## Proteins of whole germ-free Drosophila melanogaster recolonized with Fructilactobacillus (rows 1–234 of 1875)

Flies kept germ-free in sterile isolators were given back a single gut bacterium, Fructilactobacillus, a lactic acid bacterium common in the fly intestine, and were kept as this gnotobiotic line for many generations. Whole adult flies were then analysed by label-free data-independent acquisition mass spectrometry.

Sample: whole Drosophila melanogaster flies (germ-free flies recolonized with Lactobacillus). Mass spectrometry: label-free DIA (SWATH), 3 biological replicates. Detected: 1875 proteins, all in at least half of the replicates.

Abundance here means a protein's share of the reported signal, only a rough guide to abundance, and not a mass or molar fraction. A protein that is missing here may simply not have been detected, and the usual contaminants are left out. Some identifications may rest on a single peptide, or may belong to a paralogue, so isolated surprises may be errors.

1. Adh, Alcohol dehydrogenase; 6.1%
2. Mhc, Myosin heavy chain, muscle; 3.9%
3. sesB, ADP,ATP carrier protein; 3.7%
4. Act79B/Act57B/Act88F, Actin, larval muscle; 3.2%
5. Tm1, Tropomyosin-1, isoforms 33/34; 2.9%
6. ATPsynbeta, ATP synthase subunit beta, mitochondrial; 2.5%
7. blw, ATP synthase subunit alpha, mitochondrial; 2.1%
8. Argk1, Arginine kinase 1; 1.7%
9. SERCA, Calcium-transporting ATPase sarcoplasmic/endoplasmic reticulum type; 1.6%
10. RpS25, Small ribosomal subunit protein eS25; 1.4%
11. Cs1, Probable citrate synthase, mitochondrial; 1.4%
12. Atpalpha, Sodium/potassium-transporting ATPase subunit alpha; 1.2%
13. Mlc2, Myosin regulatory light chain 2; 1.2%
14. mAcon1, Aconitate hydratase, mitochondrial; 1%
15. Mf, Mf5 protein; 1%
16. ATPsynF, Putative ATP synthase subunit f, mitochondrial; 1%
17. Glyp, Glycogen phosphorylase; 0.98%
18. ATPsyngamma, ATP synthase subunit gamma, mitochondrial; 0.98%
19. Arp2, Actin-related protein 2; 0.95%
20. Eno, Enolase; 0.95%
21. up, Troponin T, skeletal muscle; 0.93%
22. Scp1, GH15296p; 0.88%
23. Gapdh1/Gapdh2, Glyceraldehyde-3-phosphate dehydrogenase 1; 0.87%
24. porin, Voltage-dependent anion-selective channel; 0.85%
25. alphaTub84B/alphaTub84D, Tubulin alpha-1 chain; 0.85%
26. kl-2, Male fertility factor kl2; 0.77%
27. UQCR-C2, AT02348p; 0.77%
28. eEF1alpha2/eEF1alpha1, Elongation factor 1-alpha 2; 0.76%
29. Mpcp1, Phosphate carrier protein, mitochondrial; 0.72%
30. Gpdh1, Glycerol-3-phosphate dehydrogenase [NAD(+)], cytoplasmic; 0.71%
31. Prm, Paramyosin, long form; 0.65%
32. ATPsynG, ATP synthase subunit; 0.62%
33. Nplp2, Neuropeptide-like 2; 0.58%
34. Mlc1, Myosin light chain alkali; 0.58%
35. UQCR-C1, Mitochondrial-processing peptidase subunit beta; 0.55%
36. fabp, FABP domain-containing protein; 0.53%
37. Acp53Ea, Accessory gland protein Acp53Ea; 0.51%
38. eIF3a, Eukaryotic translation initiation factor 3 subunit A; 0.48%
39. Ald1, Fructose-bisphosphate aldolase; 0.47%
40. Tm2, Tropomyosin-2; 0.46%
41. Act57B/Act88F, Actin-57B; 0.45%
42. Ar1, Aldo-keto reductase 1B; 0.39%
43. Mdh2, Malate dehydrogenase; 0.39%
44. Ubi-p63E/RpS27A/RpL40, Polyubiquitin; 0.37%
45. COX6B, Cytochrome c oxidase subunit; 0.37%
46. wupA, Troponin I; 0.37%
47. GstS1, Glutathione S-transferase S1; 0.36%
48. COX4, Cytochrome c oxidase subunit 4, isoform A; 0.36%
49. Aldh, Aldedh domain-containing protein; 0.35%
50. COX5A, Cytochrome c oxidase subunit 5A, mitochondrial; 0.32%
51. Prx2540-1, Thioredoxin domain-containing protein; 0.32%
52. EbpII, Ejaculatory bulb-specific protein 2; 0.31%
53. RpLP2, Large ribosomal subunit protein P2; 0.31%
54. ATPsynB, ATP synthase subunit b, mitochondrial; 0.3%
55. Khc, Kinesin heavy chain; 0.3%
56. Pdha, Pyruvate dehydrogenase E1 component subunit alpha; 0.28%
57. mt:CoII, Cytochrome c oxidase subunit 2; 0.28%
58. ND-20, Oxidored_q6 domain-containing protein; 0.27%
59. ND-42, NADH dehydrogenase [ubiquinone] 1 alpha subcomplex subunit 10, mitochondrial; 0.27%
60. Dmel\CG5028, Iso_dh domain-containing protein; 0.25%
61. apolpp, Apolipophorins; 0.25%
62. ATPsynO, ATP synthase subunit O, mitochondrial; 0.24%
63. Pdi, Protein disulfide-isomerase; 0.24%
64. Idh3a, Probable isocitrate dehydrogenase [NAD] subunit alpha, mitochondrial; 0.24%
65. shot, Short stop, isoform H; 0.24%
66. Vha26, V-type proton ATPase subunit E; 0.23%
67. muc, Dihydrolipoyllysine-residue acetyltransferase; 0.23%
68. UGP, UTP--glucose-1-phosphate uridylyltransferase; 0.23%
69. Hsp68/Hsc70-4/Hsc70-1/…, Heat shock protein 68; 0.23%
70. GstD1, Glutathione S-transferase D1; 0.23%
71. Actn, Alpha-actinin, sarcomeric; 0.23%
72. anon-WO0118547.344, Transket_pyr domain-containing protein; 0.23%
73. Idh, Isocitrate dehydrogenase; 0.22%
74. RpLP1, Large ribosomal subunit protein P1; 0.22%
75. mu2, PAX-interacting protein 1; 0.22%
76. Acp26Aa, Accessory gland-specific peptide 26Aa; 0.22%
77. ND-49, Complex I-49kD; 0.21%
78. Prx3, Thioredoxin-dependent peroxide reductase, mitochondrial; 0.21%
79. Abcd3, ATP-binding cassette sub-family D member 3; 0.21%
80. Dmel\CG15803, Uncharacterized protein, isoform C; 0.2%
81. Pyk, Pyruvate kinase; 0.2%
82. Spn28F, SERPIN domain-containing protein; 0.2%
83. ATPsyndelta, ATP-synt_DE_N domain-containing protein; 0.2%
84. FASN1, 3-oxoacyl-[acyl-carrier-protein] reductase; 0.2%
85. Cam, Calmodulin; 0.2%
86. Ak1, Adenylate kinase 1; 0.19%
87. Men, Malic enzyme; 0.19%
88. ND-75, NADH-ubiquinone oxidoreductase 75 kDa subunit, mitochondrial; 0.19%
89. Fum1, Fumarate hydratase; 0.19%
90. Obp44a, Odorant-binding protein 44a, isoform A; 0.19%
91. Pgk, Phosphoglycerate kinase; 0.18%
92. Cyt-c1, Cytochrome c domain-containing protein; 0.18%
93. Vha68-1/Vha68-2, V-type proton ATPase catalytic subunit A isoform 1; 0.17%
94. exu, Maternal protein exuperantia; 0.17%
95. eEF2, Eukaryotic translation elongation factor 2; 0.17%
96. His2B, Histone H2B; 0.17%
97. His3.3A/His3.3B/His3, Histone H3.3A; 0.17%
98. Got2, Aspartate aminotransferase; 0.16%
99. Gs2, Glutamine synthetase 2 cytoplasmic; 0.16%
100. Sod1, Superoxide dismutase [Cu-Zn]; 0.15%
101. Fer2LCH, Ferritin; 0.15%
102. Mpcp2, Phosphate carrier protein, mitochondrial; 0.15%
103. Mdh1, Malate dehydrogenase; 0.15%
104. Hsc70-4, Heat shock 70 kDa protein cognate 4; 0.15%
105. cype, COX6C domain-containing protein; 0.15%
106. Hsp83, Heat shock protein 83; 0.15%
107. Pgm1, Phosphoglucomutase 1; 0.14%
108. Paics, Bifunctional phosphoribosylaminoimidazole carboxylase/phosphoribosylaminoimidazole succinocarboxamide synthetase; 0.14%
109. Cyp4g1, Cytochrome P450 4g1; 0.14%
110. fln, Flightin; 0.14%
111. HspB8, SHSP domain-containing protein; 0.14%
112. Act88F, Actin, indirect flight muscle; 0.14%
113. Dmel\CG6409, GH07049p; 0.14%
114. Tpi, Triosephosphate isomerase; 0.14%
115. ND-23, NADH dehydrogenase (ubiquinone) 23 kDa subunit; 0.14%
116. ATPCL, ATP-citrate synthase; 0.14%
117. PHGPx, Glutathione peroxidase; 0.14%
118. Rpn3, Probable 26S proteasome non-ATPase regulatory subunit 3; 0.14%
119. Pcd, Pterin-4-alpha-carbinolamine dehydratase; 0.14%
120. E3, Dihydrolipoyl dehydrogenase; 0.14%
121. betaTub85D/betaTub56D, Tubulin beta-2 chain; 0.13%
122. RpL8, Large ribosomal subunit protein uL2; 0.13%
123. AnxB9, Annexin B9; 0.13%
124. ATPsynCF6, ATP synthase-coupling factor 6, mitochondrial; 0.13%
125. eEF1alpha1, Elongation factor 1-alpha 1; 0.13%
126. PCB, Pyruvate carboxylase; 0.13%
127. roh, Reduction of Rh1, isoform A; 0.13%
128. Cyp1, Peptidyl-prolyl cis-trans isomerase; 0.13%
129. Pgi, Glucose-6-phosphate isomerase; 0.13%
130. Mcad, Medium-chain specific acyl-CoA dehydrogenase, mitochondrial; 0.13%
131. Tps1, Glyco_transf_20 domain-containing protein; 0.12%
132. mt:CoI, Cytochrome c oxidase subunit 1; 0.12%
133. Dmel\CG9297, EHD_N domain-containing protein; 0.12%
134. Cyt-c-p, Cytochrome c-2; 0.12%
135. Gdh, Glutamate dehydrogenase, mitochondrial; 0.12%
136. Mlp60A, Muscle LIM protein 1; 0.12%
137. bor, ATPase family AAA domain-containing protein 3A homolog; 0.12%
138. Dmel\CG3609, Trans-1,2-dihydrobenzene-1,2-diol dehydrogenase; 0.12%
139. TpnC41C, Troponin C, isoform 1; 0.12%
140. awd, Nucleoside diphosphate kinase; 0.12%
141. Idh3b, Iso_dh domain-containing protein; 0.12%
142. ERp60, Protein disulfide-isomerase; 0.12%
143. GstE9, Glutathione S transferase E9; 0.11%
144. ETFB, Electron transfer flavoprotein subunit beta; 0.11%
145. ND-B17.2, NADH dehydrogenase [ubiquinone] 1 alpha subcomplex subunit 12; 0.11%
146. EbpIII, Ejaculatory bulb-specific protein 3; 0.11%
147. Tppl, Trehalose 6-phosphate phosphatase; 0.11%
148. NP15.6, Complex I-ESSS; 0.11%
149. mt:Cyt-b, Cytochrome b; 0.11%
150. Gapdh2, Glyceraldehyde-3-phosphate dehydrogenase 2; 0.11%
151. BEST:GH11240, 5-aminoimidazole-4-carboxamide ribonucleotide formyltransferase; 0.11%
152. Shmt, Serine hydroxymethyltransferase; 0.1%
153. glob1, GLOBIN domain-containing protein; 0.1%
154. smt3, Small ubiquitin-related modifier; 0.1%
155. SdhC, Succinate dehydrogenase cytochrome b560 subunit, mitochondrial; 0.1%
156. Past1, AT21416p; 0.1%
157. Pdhb, Pyruvate dehydrogenase E1 component subunit beta, mitochondrial; 0.1%
158. RpS9, Small ribosomal subunit protein uS4; 0.1%
159. eEF5, Eukaryotic translation initiation factor 5A; 0.1%
160. Sodh-1, PKS_ER domain-containing protein; 0.1%
161. Cpr, NADPH--cytochrome P450 reductase; 0.1%
162. Acp53C14b, ACP53C14B; 0.1%
163. AP-1-2beta, AP complex subunit beta; 0.1%
164. ND-51, NADH dehydrogenase [ubiquinone] flavoprotein 1, mitochondrial; 0.099%
165. Dmel\CG11267, 10 kDa heat shock protein, mitochondrial; 0.098%
166. Had1, Beta hydroxy acid dehydrogenase 1, isoform A; 0.098%
167. RpL21, 60S ribosomal protein L21; 0.098%
168. Sfp96F, Seminal fluid protein 96F; 0.097%
169. Cat, Catalase; 0.096%
170. ND-MLRQ, GEO09626p1; 0.095%
171. RpLP0, Large ribosomal subunit protein uL10; 0.095%
172. Gs1, Glutamine synthetase 1, mitochondrial; 0.095%
173. Dmel\CG8086, Uncharacterized protein, isoform I; 0.095%
174. Mgstl, Glutathione transferase; 0.095%
175. 14-3-3epsilon, 14-3-3 protein epsilon; 0.094%
176. Fkbp12, Peptidyl-prolyl cis-trans isomerase Fkbp12; 0.094%
177. Gat, Transporter; 0.093%
178. Sec61alpha, Plug_translocon domain-containing protein; 0.093%
179. Prx2, Peroxiredoxin 2; 0.091%
180. CT18477, GH08155p; 0.091%
181. Hsc70-3, Endoplasmic reticulum chaperone BiP; 0.09%
182. RFeSP, Cytochrome b-c1 complex subunit Rieske, mitochondrial; 0.089%
183. Spn77Bb, SERPIN domain-containing protein; 0.089%
184. ND-B15, Complex I-B15; 0.088%
185. TpnC4, FI07231p; 0.087%
186. Prx5, Peroxiredoxin-5; 0.086%
187. Sec31, WD_REPEATS_REGION domain-containing protein; 0.085%
188. Sfp26Ad, HDC01001; 0.085%
189. Strn-Mlck, Stretchin-Mlck, isoform U; 0.085%
190. SdhA, Succinate dehydrogenase [ubiquinone] flavoprotein subunit, mitochondrial; 0.084%
191. Rack1, Small ribosomal subunit protein RACK1; 0.083%
192. RpS15Aa, Small ribosomal subunit protein uS8A; 0.083%
193. scu, 3-hydroxyacyl-CoA dehydrogenase type-2; 0.083%
194. Cbp53E, Calbindin-32; 0.083%
195. ND-PDSW, NADH dehydrogenase [ubiquinone] 1 beta subcomplex subunit 10; 0.082%
196. RpS14a/RpS14b, Small ribosomal subunit protein uS11A; 0.082%
197. Mp20, Muscle-specific protein 20; 0.081%
198. CG12138, Elongation of very long chain fatty acids protein; 0.08%
199. l(3)80Fj, Lethal (3) 80Fj, isoform A; 0.08%
200. RpS26, Small ribosomal subunit protein eS26; 0.079%
201. Tsf1, Transferrin; 0.079%
202. Nc73EF, Transket_pyr domain-containing protein; 0.079%
203. Est-6, Esterase-6; 0.077%
204. Cpr49Ae, Cuticular protein 49Ae; 0.077%
205. RpL9, Large ribosomal subunit protein uL6; 0.076%
206. sea, Citrate transport protein; 0.076%
207. Cand1, Cullin-associated NEDD8-dissociated protein 1; 0.076%
208. ND-B14.5A, Complex I-B14.5a; 0.076%
209. Dmel\CG2767, Aldo_ket_red domain-containing protein; 0.075%
210. Dmel\CG7409, SHSP domain-containing protein; 0.075%
211. RpL13, Large ribosomal subunit protein eL13; 0.074%
212. Anp32a, Acidic leucine-rich nuclear phosphoprotein 32 family member A; 0.074%
213. Mtpalpha, Enoyl-CoA hydratase; 0.074%
214. wal, Electron transfer flavoprotein subunit alpha; 0.073%
215. zormin, Zormin, isoform J; 0.072%
216. Dmel\CG5023, Calponin-homology (CH) domain-containing protein; 0.072%
217. Dmel\CG7907, 80 kDa nuclear cap-binding protein; 0.072%
218. Wdr81, GH12955p; 0.072%
219. Vps13, Intermembrane lipid transfer protein Vps13; 0.072%
220. ATPsynD, ATP synthase subunit d, mitochondrial; 0.071%
221. anon-WO0153538.36, Acetyl-CoA deacylase; 0.071%
222. anon-WO0140519.58, Fatty acyl-CoA reductase; 0.071%
223. Acp36DE, Accessory gland protein Acp36DE; 0.071%
224. Pglym78, Phosphoglycerate mutase; 0.071%
225. Dmel\CG7781, Protein quiver; 0.07%
226. Mal-A1, Maltase A1; 0.07%
227. tsr, Cofilin/actin-depolymerizing factor homolog; 0.07%
228. Rac1, Ras-related protein Rac1; 0.07%
229. alpha-KGDHC, Dihydrolipoyllysine-residue succinyltransferase component of 2-oxoglutarate dehydrogenase complex, mitochondrial; 0.069%
230. Vha44, V-type proton ATPase subunit C; 0.068%
231. Acp, Abhydro_lipase domain-containing protein; 0.067%
232. regucalcin, SGL domain-containing protein; 0.067%
233. Dmel\CG16898, CHK domain-containing protein; 0.067%
234. Phgdh, GH03305p; 0.067%

As in any whole adult fly, the top is made up of indirect flight muscle proteins, mitochondrial respiratory enzymes and alcohol dehydrogenase. Male reproductive proteins such as kl-2 and Acp53Ea are present among the abundant rows, suggesting male flies were sampled. All identifications are of fly proteins.